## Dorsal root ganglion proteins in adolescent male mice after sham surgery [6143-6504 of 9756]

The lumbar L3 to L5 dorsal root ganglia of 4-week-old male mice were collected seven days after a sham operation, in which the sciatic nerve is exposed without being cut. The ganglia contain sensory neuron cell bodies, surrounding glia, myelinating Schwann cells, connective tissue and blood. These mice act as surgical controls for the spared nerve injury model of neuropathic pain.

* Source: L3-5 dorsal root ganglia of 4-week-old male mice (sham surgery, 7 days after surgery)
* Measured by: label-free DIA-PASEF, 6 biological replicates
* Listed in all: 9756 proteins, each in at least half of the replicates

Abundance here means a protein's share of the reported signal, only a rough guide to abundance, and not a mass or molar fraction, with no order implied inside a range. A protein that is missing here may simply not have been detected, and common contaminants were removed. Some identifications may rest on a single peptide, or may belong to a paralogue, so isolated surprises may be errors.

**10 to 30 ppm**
* L-aminoadipate-semialdehyde dehydrogenase-phosphopantetheinyl transferase (Aasdhppt)
* Bile salt export pump (Abcb11)
* Alpha/beta hydrolase domain-containing protein 17A (Abhd17a)
* Acetyl-CoA carboxylase 2 (Acacb)
* Arf-GAP with coiled-coil, ANK repeat and PH domain-containing protein 1 (Acap1/Acap2)
* Acyl-CoA synthetase short-chain family member 3, mitochondrial (Acss3)
* Adhesion G protein-coupled receptor E5 (Adgre5)
* Adhesion G protein-coupled receptor F5 (Adgrf5)
* Dolichyl pyrophosphate Man9GlcNAc2 alpha-1,3-glucosyltransferase (Alg6)
* Alpha-1,2-mannosyltransferase ALG9 (Alg9)
* Probable RNA/DNA demethylase ALKBH6 (Alkbh6)
* APC membrane recruitment protein 2 (Amer2)
* Anaphase-promoting complex subunit 7 (Anapc7)
* Angiopoietin-related protein 2 (Angptl2)
* Ankyrin repeat domain-containing protein 13C (Ankrd13c)
* Serine/threonine-protein phosphatase 6 regulatory ankyrin repeat subunit A (Ankrd28)
* AP-5 complex subunit zeta-1 (Ap5z1)
* Aquaporin-4 (Aqp4)
* Rho GTPase-activating protein 22 (Arhgap22)
* Rho GTPase-activating protein 23 (Arhgap23)
* Rho guanine nucleotide exchange factor 16 (Arhgef16)
* Rho guanine nucleotide exchange factor 18 (Arhgef18)
* Rho guanine nucleotide exchange factor 25 (Arhgef25)
* ADP-ribosylation factor-like protein 6-interacting protein 4 (Arl6ip4)
* Autophagy-related protein 2 homolog A (Atg2a)
* Serine-protein kinase ATM (Atm)
* Phospholipid-transporting ATPase 11C (Atp11c)
* Sarcoplasmic/endoplasmic reticulum calcium ATPase 3 (Atp2a3)
* Phospholipid-transporting ATPase ID (Atp8b2)
* Probable phospholipid-transporting ATPase IIB (Atp9b)
* Attractin-like protein 1 (Atrnl1)
* Ataxin-3 (Atxn3)
* Beta-1,3-galactosyltransferase 6 (B3galt6)
* Beta-1,4-galactosyltransferase 1 (B4galt1)
* BRCA2 and CDKN1A-interacting protein (Bccip)
* B-cell CLL/lymphoma 7 protein family member A (Bcl7a/Bcl7b/Bcl7c)
* B-cell CLL/lymphoma 7 protein family member C (Bcl7c)
* BCLAF1 and THRAP3 family member 3 (Bclaf3)
* Bridging integrator 3 (Bin3)
* Tyrosine-protein kinase Blk (Blk/Lyn)
* Biogenesis of lysosome-related organelles complex 1 subunit 2 (Bloc1s2)
* Biogenesis of lysosome-related organelles complex 1 subunit 5 (Bloc1s5)
* Bone morphogenetic protein receptor type-2 (Bmpr2)
* BLOC-1-related complex subunit 6 (Borcs6)
* BLOC-1-related complex subunit 8 (Borcs8)
* Bromodomain-containing protein 2 (Brd2)
* Breast cancer metastasis-suppressor 1-like protein (Brms1l)
* BTB/POZ domain-containing protein 10 (Btbd10)
* VWFA and cache domain-containing protein 1 (Cachd1)
* Calcium-dependent secretion activator 2 (Cadps2)
* Caprin-2 (Caprin2)
* N-acetylneuraminate (7)9-O-acetyltransferase (Casd1)
* Caspase-9 (Casp9)
* Coiled-coil domain-containing protein 102A (Ccdc102a)
* Monocyte differentiation antigen CD14 (Cd14)
* H-2 class II histocompatibility antigen gamma chain (Cd74)
* Cyclin-dependent kinase 16 (Cdk16/Cdk17/Cdk18)
* Centrosomal protein of 164 kDa (Cep164)
* Properdin (Cfp)
* Chromosome alignment-maintaining phosphoprotein 1 (Champ1)
* Small ribosomal subunit protein mS37 (Chchd1)
* Neuronal acetylcholine receptor subunit beta-2 (Chrnb2)
* Cytosolic iron-sulfur assembly component 3 (Ciao3)
* H(+)/Cl(-) exchange transporter 5 (Clcn5)
* COMM domain-containing protein 6 (Commd6)
* COMM domain-containing protein 8 (Commd8)
* Coatomer subunit zeta-2 (Copz2)
* Ubiquinone biosynthesis protein COQ4 homolog, mitochondrial (Coq4)
* Cytoplasmic polyadenylation element-binding protein 1 (Cpeb1)
* Copine-8 (Cpne8)
* Casein kinase I isoform gamma-3 (Csnk1g3)
* Pre-mRNA-splicing factor CWC22 homolog (Cwc22)
* Cytochrome P450 1B1 (Cyp1b1)
* Cholesterol 24-hydroxylase (Cyp46a1)
* Death-associated protein kinase 2 (Dapk2)
* DCN1-like protein 5 (Dcun1d5)
* ATP-dependent RNA helicase DDX24 (Ddx24)
* Probable ATP-dependent RNA helicase DDX56 (Ddx56)
* DENN domain-containing protein 3 (Dennd3)
* DENN domain-containing protein 4C (Dennd4c)
* Protein DENND6A (Dennd6a)
* GATOR1 complex protein DEPDC5 (Depdc5)
* Microprocessor complex subunit DGCR8 (Dgcr8)
* Putative pre-mRNA-splicing factor ATP-dependent RNA helicase DHX32 (Dhx32)
* Divergent protein kinase domain 2A (Dipk2a)
* Protein dispatched homolog 2 (Disp2)
* Disks large homolog 4 (Dlg4)
* Disks large homolog 5 (Dlg5)
* Dynein axonemal assembly factor 5 (Dnaaf5)
* DnaJ homolog subfamily B member 5 (Dnajb5)
* DnaJ homolog subfamily C member 14 (Dnajc14)
* Dual specificity protein phosphatase 26 (Dusp26)
* Segment polarity protein dishevelled homolog DVL-3 (Dvl3)
* Transcription factor COE1 (Ebf1/Ebf2/Ebf3/…)
* eIF-2-alpha kinase GCN2 (Eif2ak4)
* Eukaryotic translation initiation factor 2D (Eif2d)
* Eukaryotic translation initiation factor 4E transporter (Eif4enif1)
* Endosome/lysosome-associated apoptosis and autophagy regulator 1 (Elapor1)
* Elongator complex protein 6 (Elp6)
* ER membrane protein complex subunit 9 (Emc9)
* Cytosolic endo-beta-N-acetylglucosaminidase (Engase)
* Ectopic P granules protein 5 homolog (Epg5)
* Epidermal growth factor receptor kinase substrate 8 (Eps8)
* DNA excision repair protein ERCC-1 (Ercc1)
* Protein FAM171A2 (Fam171a2)
* Protein FAM3A (Fam3a)
* F-box/LRR-repeat protein 15 (Fbxl15)
* F-box/LRR-repeat protein 4 (Fbxl4)
* F-box only protein 42 (Fbxo42)
* F-box/SPRY domain-containing protein 1 (Fbxo45)
* Protein fem-1 homolog B (Fem1b)
* FGGY carbohydrate kinase domain-containing protein (Fggy)
* Polyphosphoinositide phosphatase (Fig4)
* Filamin A-interacting protein 1-like (Filip1l)
* Forkhead box protein K1 (Foxk1)
* GDP-fucose protein O-fucosyltransferase 4 (Fut11)
* Frataxin, mitochondrial (Fxn)
* GaskbB
* Guanylate-binding protein 5 (Gbp5)
* Glycerophosphodiester phosphodiesterase domain-containing protein 5 (Gdpd5)
* Glutathione hydrolase 5 proenzyme (Ggt5)
* GRB10-interacting GYF protein 1 (Gigyf1)
* Guanine nucleotide-binding protein G(I)/G(S)/G(O) subunit gamma-5 (Gng5)
* Golgi membrane protein 1 (Golm1)
* RAB6-interacting golgin (Gorab)
* GPALPP motifs-containing protein 1 (Gpalpp1)
* G patch domain-containing protein 8 (Gpatch8)
* G-protein coupled receptor-associated sorting protein 1 (Gprasp1)
* Alanine aminotransferase 1 (Gpt)
* GRAM domain-containing protein 4 (Gramd4)
* G protein-coupled receptor kinase 4 (Grk4/Grk5/Grk6)
* G protein-coupled receptor kinase 5 (Grk5)
* G protein-coupled receptor kinase 6 (Grk6)
* Transcription initiation factor IIA subunit 2 (Gtf2a2)
* General transcription factor IIE subunit 1 (Gtf2e1)
* General transcription factor IIF subunit 1 (Gtf2f1)
* General transcription factor IIH subunit 4 (Gtf2h4)
* Histone H2B type 1-B (H2bc3)
* Homeobox expressed in ES cells 1 (Hesx1)
* BLOC-3 complex member HPS1 (Hps1)
* Intraflagellar transport protein 122 homolog (Ift122)
* Immunoglobulin superfamily member 3 (Igsf3)
* U3 small nucleolar ribonucleoprotein protein IMP3 (Imp3)
* Phosphatidylinositol 3,4,5-trisphosphate 5-phosphatase 1 (Inpp5d)
* IQ motif and SEC7 domain-containing protein 2 (Iqsec2)
* Integrin alpha-M (Itgam)
* Histone acetyltransferase KAT7 (Kat7)
* Katanin p60 ATPase-containing subunit A1 (Katna1/Katnal1)
* Kelch repeat and BTB domain-containing protein 3 (Kbtbd3)
* Potassium voltage-gated channel subfamily B member 2 (Kcnb2)
* A-type voltage-gated potassium channel KCND1 (Kcnd1)
* Calcium-activated potassium channel subunit alpha-1 (Kcnma1)
* Potassium channel subfamily T member 1 (Kcnt1)
* Kinesin-like protein KIF12 (Kif12)
* Mast/stem cell growth factor receptor Kit (Kit)
* Kelch-like protein 26 (Klhl26)
* Histone-lysine N-methyltransferase 2A (Kmt2a)
* KRR1 small subunit processome component homolog (Krr1)
* L-2-hydroxyglutarate dehydrogenase, mitochondrial (L2hgdh)
* Lethal(3)malignant brain tumor-like protein 3 (L3mbtl3)
* Limb region 1 protein (Lmbr1)
* Leucine-rich repeat and calponin homology domain-containing protein 4 (Lrch4)
* Low-density lipoprotein receptor-related protein 11 (Lrp11)
* Leucine-rich repeat-containing protein 49 (Lrrc49)
* Leucine-rich repeat-containing protein 4B (Lrrc4b)
* Mitogen-activated protein kinase kinase kinase 6 (Map3k6)
* Mitogen-activated protein kinase kinase kinase kinase 2 (Map4k2)
* C-Jun-amino-terminal kinase-interacting protein 2 (Mapk8ip2)
* MTOR-associated protein MEAK7 (Meak7)
* Mediator of RNA polymerase II transcription subunit 27 (Med27)
* Mediator of RNA polymerase II transcription subunit 30 (Med30)
* Myocyte-specific enhancer factor 2A (Mef2a/Mef2d)
* Lactadherin (Mfge8)
* Molybdate-anion transporter (Mfsd5)
* E3 ubiquitin-protein ligase MIB2 (Mib2)
* Calcium uptake protein 2, mitochondrial (Micu2)
* Multiple inositol polyphosphate phosphatase 1 (Minpp1)
* Vacuolar fusion protein MON1 homolog A (Mon1a)
* Mortality factor 4-like protein 2 (Morf4l2)
* MAGUK p55 subfamily member 7 (Mpp7)
* Mas-related G-protein coupled receptor member F (Mrgprf)
* Small ribosomal subunit protein uS17m (Mrps17)
* Small ribosomal subunit protein bS18m (Mrps18c)
* RNA-binding protein Musashi homolog 1 (Msi1)
* Phosphatidylinositol-3,5-bisphosphate 3-phosphatase MTMR3 (Mtmr3)
* Mitochondrial translation release factor in rescue (Mtrfr)
* Myosin light chain kinase 2, skeletal/cardiac muscle (Mylk2)
* NEDD4-binding protein 2-like 2 (N4bp2l2)
* N-alpha-acetyltransferase 38, NatC auxiliary subunit (Naa38)
* NAD kinase (Nadk)
* N-acylneuraminate-9-phosphatase (Nanp)
* Nibrin (Nbn)
* Condensin-2 complex subunit G2 (Ncapg2)
* Nucleolar protein 6 (Nol6)
* Nostrin (Nostrin)
* NPC1-like intracellular cholesterol transporter 1 (Npc1l1)
* Nuclear receptor-interacting protein 3 (Nrip3)
* Nrxn1
* Nsun4
* Protein N-terminal glutamine amidohydrolase (Ntaq1)
* Netrin-G2 (Ntng2)
* Nucleoporin NUP188 (Nup188)
* Obscurin-like protein 1 (Obsl1)
* ORM1-like protein 3 (Ormdl3)
* Oxidoreductase NAD-binding domain-containing protein 1 (Oxnad1)
* Poly(ADP-ribose) glycohydrolase (Parg)
* Protein mono-ADP-ribosyltransferase PARP14 (Parp14)
* Protein mono-ADP-ribosyltransferase PARP6 (Parp6)
* Pre-B-cell leukemia transcription factor-interacting protein 1 (Pbxip1)
* cGMP-dependent 3',5'-cyclic phosphodiesterase (Pde2a)
* 3',5'-cyclic-AMP phosphodiesterase 4D (Pde4d)
* PH-interacting protein (Phip)
* Pyridoxal phosphate phosphatase PHOSPHO2 (Phospho2)
* PTB-containing, cubilin and LRP1-interacting protein (Pid1)
* Phosphatidylinositol 4,5-bisphosphate 3-kinase catalytic subunit delta isoform (Pik3cd)
* Phosphatidylserine decarboxylase proenzyme, mitochondrial (Pisd)
* 1-phosphatidylinositol 4,5-bisphosphate phosphodiesterase delta-4 (Plcd4)
* 5'-3' exonuclease PLD4 (Pld4)
* Pleckstrin homology domain-containing family A member 1 (Plekha1)
* Perilipin-2 (Plin2)
* Plexin-A4 (Plxna4)
* Podocalyxin (Podxl)
* DNA-directed RNA polymerases I and III subunit RPAC2 (Polr1d)
* DNA-directed RNA polymerase II subunit RPB4 (Polr2d)
* DNA-directed RNA polymerase II subunit RPB9 (Polr2i)
* DNA-directed RNA polymerases I, II, and III subunit RPABC4 (Polr2k)
* DNA-directed RNA polymerase III subunit RPC2 (Polr3b)
* Phosphopantothenoylcysteine decarboxylase (Ppcdc)
* Protein phosphatase Mn(2+)-dependent 1K (Ppm1k)
* Serine/threonine-protein phosphatase 2B catalytic subunit gamma isoform (Ppp3cc)
* Protein phosphatase PTC7 homolog (Pptc7)
* 5'-AMP-activated protein kinase catalytic subunit alpha-2 (Prkaa2)
* Protein arginine N-methyltransferase 2 (Prmt2)
* Vitamin K-dependent protein C (Proc)
* Prominin-1 (Prom1)
* Prostaglandin G/H synthase 1 (Ptgs1)
* Tyrosine-protein phosphatase non-receptor type 4 (Ptpn4)
* Probable peptidyl-tRNA hydrolase (Ptrh1)
* PX domain-containing protein kinase-like protein (Pxk)
* Apoptosis-associated speck-like protein containing a CARD (Pycard)
* Glutaminyl-peptide cyclotransferase-like protein (Qpctl)
* Rab11 family-interacting protein 2 (Rab11fip2)
* Ras-related protein Rab-13 (Rab13)
* Ras-related protein Rab-27A (Rab27a)
* Rab-like protein 2A (Rabl2)
* Ras association domain-containing protein 5 (Rassf5)
* RNA-binding protein 7 (Rbm7)
* Roquin-1 (Rc3h1)
* Roquin-2 (Rc3h2)
* Retinol dehydrogenase 13 (Rdh13)
* Reversion-inducing cysteine-rich protein with Kazal motifs (Reck)
* RNA exonuclease 4 (Rexo4)
* Rhomboid domain-containing protein 2 (Rhbdd2)
* Rho-related GTP-binding protein RhoF (Rhof)
* RILP-like protein 1 (Rilpl1)
* Ras and Rab interactor 3 (Rin3)
* GTP-binding protein Rit1 (Rit1)
* E3 ubiquitin-protein ligase RMND5A (Rmnd5a)
* Ribonuclease 4 (Rnase4)
* E3 ubiquitin-protein ligase RING2 (Rnf2)
* mRNA-capping enzyme (Rngtt)
* Ribonuclease P protein subunit p40 (Rpp40)
* Ribosomal protein S6 kinase beta-2 (Rps6kb2)
* RNA pseudouridylate synthase domain-containing protein 1 (Rpusd1)
* SANT and BTB domain regulator of class switch recombination (Sanbr)
* Thialysine N-epsilon-acetyltransferase (Sat2)
* Scavenger receptor class A member 5 (Scara5)
* Sodium channel protein type 2 subunit alpha (Scn2a/Scn3a/Scn9a)
* Syndecan-4 (Sdc4)
* Selenoprotein H (Selenoh)
* Selenoprotein N (Selenon)
* Semaphorin-4F (Sema4f)
* Sentrin-specific protease 3 (Senp3)
* Sentrin-specific protease 7 (Senp7)
* Sentrin-specific protease 8 (Senp8)
* Probable helicase senataxin (Setx)
* Secreted frizzled-related protein 1 (Sfrp1)
* SH3 and multiple ankyrin repeat domains protein 3 (Shank3)
* Protein shisa-4 (Shisa4)
* Protein Shroom3 (Shroom3)
* Signal-induced proliferation-associated 1-like protein 2 (Sipa1l2)
* Signal-induced proliferation-associated 1-like protein 3 (Sipa1l3)
* S-phase kinase-associated protein 2 (Skp2)
* Na(+)/dicarboxylate cotransporter 3 (Slc13a3)
* Sodium/potassium/calcium exchanger 2 (Slc24a2)
* Mitochondrial ornithine transporter 1 (Slc25a15)
* Proton-coupled amino acid transporter 2 (Slc36a2)
* Solute carrier family 49 member 4 (Slc49a4)
* Sodium- and chloride-dependent GABA transporter 1 (Slc6a1)
* Solute carrier family 7 member 14 (Slc7a14)
* Sodium/hydrogen exchanger 7 (Slc9a7)
* Solute carrier organic anion transporter family member 2A1 (Slco2a1)
* Schlafen family member 5 (Slfn5)
* SWI/SNF-related matrix-associated actin-dependent regulator of chromatin subfamily D member 3 (Smarcd3)
* Sorting nexin-19 (Snx19)
* Ankyrin repeat domain-containing protein SOWAHC (Sowahc)
* Nuclear autoantigen Sp-100 (Sp100)
* Protein spire homolog 2 (Spire2)
* Testican-1 (Spock1)
* StAR-related lipid transfer protein 3 (Stard3)
* Stimulator of interferon genes protein (Sting1)
* Sushi, von Willebrand factor type A, EGF and pentraxin domain-containing protein 1 (Svep1)
* Synaptotagmin-4 (Syt4)
* Serine/threonine-protein kinase TAO3 (Taok3)
* TBC1 domain family member 8B (Tbc1d8b)
* G/T mismatch-specific thymine DNA glycosylase (Tdg)
* Telomere length regulation protein TEL2 homolog (Telo2)
* Telomeric repeat-binding factor 2-interacting protein 1 (Terf2ip)
* T-cell-specific guanine nucleotide triphosphate-binding protein 1 (Tgtp1/Tgtp2)
* Mitochondrial import inner membrane translocase subunit Tim21 (Timm21)
* Mitochondrial import inner membrane translocase subunit Tim8 B (Timm8b)
* Thymidine kinase 2, mitochondrial (Tk2)
* Transmembrane 6 superfamily member 1 (Tm6sf1)
* Bax inhibitor 1 (Tmbim6)
* Transmembrane and coiled-coil domains protein 2 (Tmcc2)
* Transmembrane protein 104 (Tmem104)
* Transmembrane protein 256 (Tmem256)
* Protein O-mannosyl-transferase TMEM260 (Tmem260)
* Transmembrane protein 62 (Tmem62)
* Tumor necrosis factor alpha-induced protein 8 (Tnfaip8)
* Activated CDC42 kinase 1 (Tnk2)
* TOM1-like protein 1 (Tom1l1)
* EKC/KEOPS complex subunit Tp53rkb (Tp53rkb)
* Protein-tyrosine sulfotransferase 1 (Tpst1)
* Trafficking protein particle complex subunit 14 (Trappc14)
* Trafficking protein particle complex subunit 2 (Trappc2)
* Tripartite motif-containing protein 67 (Trim67)
* Activating signal cointegrator 1 (Trip4)
* Mitochondrial tRNA-specific 2-thiouridylase 1 (Trmu)
* Transformation/transcription domain-associated protein (Trrap)
* Pseudouridylate synthase TRUB1 (Trub1)
* Tetraspanin-6 (Tspan6)
* Tetraspanin-9 (Tspan9)
* Tetratricopeptide repeat protein 9C (Ttc9c)
* Gamma-tubulin complex component 5 (Tubgcp5)
* Thioredoxin domain-containing protein 11 (Txndc11)
* S-adenosyl-L-methionine-dependent tRNA 4-demethylwyosine synthase TYW1 (Tyw1)
* Ubiquitin domain-containing protein 2 (Ubtd2)
* Serine/threonine-protein kinase ULK3 (Ulk3)
* Protein unc-50 homolog (Unc50)
* Protein unc-93 homolog B1 (Unc93b1)
* Ubiquitin carboxyl-terminal hydrolase 30 (Usp30)
* U3 small nucleolar RNA-associated protein 15 homolog (Utp15)
* Small subunit processome component 20 homolog (Utp20)
* Pantetheinase (Vnn1)
* Serine/threonine-protein kinase VRK3 (Vrk3)
* WW domain-binding protein 4 (Wbp4)
* WD repeat-containing protein 70 (Wdr70)
* Protein wntless homolog (Wls)
* Protein WWC2 (Wwc2)
* DNA repair protein XRCC1 (Xrcc1)
* Protein YIF1A (Yif1a)
* Protein yippee-like 5 (Ypel5)
* Zinc finger C3HC-type protein 1 (Zc3hc1)
* Zinc finger CCHC domain-containing protein 17 (Zcchc17)
* Zinc finger CCHC domain-containing protein 24 (Zcchc24)
* AN1-type zinc finger protein 1 (Zfand1)
* Zinc finger FYVE domain-containing protein 16 (Zfyve16)
* Zinc finger FYVE domain-containing protein 21 (Zfyve21)
* Zinc finger protein 532 (Znf532)
* E3 ubiquitin-protein ligase ZNF598 (Znf598)
* Zinc finger protein 800 (Znf800)